## Equus caballus ubiquinol-cytochrome c reductase core protein I (UQCRC1)

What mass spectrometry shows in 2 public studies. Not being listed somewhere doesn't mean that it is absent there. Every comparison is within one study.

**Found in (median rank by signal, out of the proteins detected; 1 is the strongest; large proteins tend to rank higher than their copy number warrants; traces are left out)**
• left ventricle	#43 of 4500 (1 study)
• right atrium	#54 of 4800 (1 study)
• right ventricle	#55 of 4600 (1 study)
• left atrium	#55 of 4500 (1 study)
• dental pulp	#570 of 880 (1 study)